Title: non-specific serine/threonine protein kinase (slka), Danio rerio [A0A8M2B2Y0]

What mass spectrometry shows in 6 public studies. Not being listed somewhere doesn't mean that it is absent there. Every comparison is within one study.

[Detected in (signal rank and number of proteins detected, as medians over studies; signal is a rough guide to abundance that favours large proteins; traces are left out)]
PAC2 cells	rank 520 of 6400 (1 study)
atrium	rank 1400 of 5300 (1 study)
ventricle	rank 1800 of 5000 (1 study)
larval trunk	rank 2100 of 5700 (1 study)
embryo	rank 1900 of 3800 (1 study)
liver	rank 3400 of 5200 (1 study)

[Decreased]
whole eyes of adult zebrafish | bbs1 knockout vs wild type | 4.8-fold (n=4)